Title: Uncharacterized protein (LOC100778677) in Glycine max

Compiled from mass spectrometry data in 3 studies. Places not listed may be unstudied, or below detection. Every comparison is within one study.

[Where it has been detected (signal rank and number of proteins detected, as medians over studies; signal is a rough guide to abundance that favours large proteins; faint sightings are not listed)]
root — rank 710 of 5500 (1 study)
tofu — rank 540 of 1300 (1 study)
leaf — rank 1800 of 7200 (1 study)

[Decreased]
flooding (2 days) vs non-flooded, in wild type — roots including hypocotyl of 4-day-old soybean seedlings, cultivar Enrei — 1.6-fold (n=3)
flooding (2 days) vs non-flooded, in mutant line — roots including hypocotyl of 4-day-old soybean seedlings, flooding-tolerant mutant line — 1.6-fold (n=3)